# Arabidopsis thaliana Patched family protein (ATNPC1)

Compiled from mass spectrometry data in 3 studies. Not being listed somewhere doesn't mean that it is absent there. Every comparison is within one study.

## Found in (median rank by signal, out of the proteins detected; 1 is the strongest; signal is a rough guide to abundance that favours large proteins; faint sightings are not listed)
* mature pollen	rank 2100 of 3700 (1 study)
* seed	rank 3200 of 7800 (1 study)

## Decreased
* imbibed (48 h) vs after-ripened seeds, monosomal fraction, in seeds of Arabidopsis thaliana accession Cvi-0: 2.2-fold (n=3)